**Dp1, Dodeca-satellite-binding protein 1, isoform A in Drosophila melanogaster**

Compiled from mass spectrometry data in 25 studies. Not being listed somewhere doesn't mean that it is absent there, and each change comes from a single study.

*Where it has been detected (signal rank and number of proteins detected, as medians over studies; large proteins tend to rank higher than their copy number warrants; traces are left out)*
- S2R+ cells | #34 of 4200 (1 study)
- trachea | #45 of 700 (1 study)
- S2 cells (Drosophila melanogaster with Cricket paralysis virus) | #120 of 1400 (1 study)
- S2 cells | #120 of 1400 (1 study)
- larva | #280 of 5100 (2 studies, 170 to 390)
- prepupa | #320 of 6900 (1 study)
- male accessory gland | #160 of 1500 (1 study)
- embryo | #200 of 1600 (1 study)
- midgut | #200 of 1400 (3 studies, 200 to 230)
- flight muscle | #270 of 2200 (1 study)
- testis | #660 of 5700 (1 study)
- whole body | #570 of 3100 (3 studies, 180 to 1300)
- head | #1100 of 5300 (3 studies, 500 to 1200)
- female reproductive tract | #930 of 1700 (1 study)

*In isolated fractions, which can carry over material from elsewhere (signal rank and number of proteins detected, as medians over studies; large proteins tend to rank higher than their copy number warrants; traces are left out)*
- L2-4 cells, chromatin | #130 of 3400 (1 study)
- L2-4 cells, soluble nuclear extract | #190 of 3800 (1 study)
- Kc167 cells, nucleus | #230 of 3600 (1 study)
- L2-4 cells, membranes | #300 of 3900 (1 study)
- L2-4 cells, cytoplasm | #290 of 3300 (1 study)
- S2 cells, lipid droplets | #340 of 4100 (1 study)
- L2-4 cells, final pellet | #420 of 3300 (1 study)
- embryo, nucleus | #520 of 3600 (1 study)
- brain, mitochondria | #500 of 2000 (1 study)

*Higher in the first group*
- salm knockdown vs wild type [indirect flight muscles of adult Drosophila melanogaster]: 1.8× (n=2)

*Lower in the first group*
- POLγ exonuclease-deficient mtDNA mutator vs tamas wild-type control [fat body of third instar Drosophila melanogaster larvae]: 1.7× (n=4)

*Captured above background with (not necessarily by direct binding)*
- NTAP-Ph pull-down vs mock pull-down [anti-protein A pull-downs from cryo-milled Drosophila melanogaster embryos]: 2.2× (n=3)
- Sickie co-immunoprecipitation vs mCherry control [co-immunoprecipitates from Drosophila melanogaster tissue]: quantified only in Sickie pull-down (n=3)
- UV crosslinked vs non-crosslinked [oligo-dT polyA+ RNA pull-downs from Drosophila S2 cells]: 3.3× (n=3)
- formaldehyde crosslinked vs non-crosslinked [peptides released from oligo-dT pull-downs of Drosophila S2 cells]: quantified only in FA (n=3)

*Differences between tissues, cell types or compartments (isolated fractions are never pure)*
- jump muscle vs flight muscle [Drosophila melanogaster]: 1.9× higher (n=2)